**Compounds identified by LC-MS/MS in a milk chocolate candy**

A milk chocolate confection was extracted with ethanol and analysed by reversed-phase liquid chromatography with positive-mode tandem mass spectrometry. Compounds were named by matching fragment spectra to reference libraries. Milk chocolate combines roasted, fermented cocoa with milk solids and sugar.

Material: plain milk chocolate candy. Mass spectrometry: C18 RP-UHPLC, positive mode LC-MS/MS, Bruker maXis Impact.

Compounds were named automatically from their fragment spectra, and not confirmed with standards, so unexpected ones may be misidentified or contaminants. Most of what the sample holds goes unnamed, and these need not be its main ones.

- Glycerophosphocholine
- Tetrahydroharman-3-carboxylic acid
- Theobromine
- Tryptophan

Theobromine is the main methylxanthine of cocoa. Tetrahydroharman-3-carboxylic acid is a tetrahydro-β-carboline that forms from tryptophan in fermented and heated foods such as cocoa. Glycerophosphocholine is a typical constituent of milk.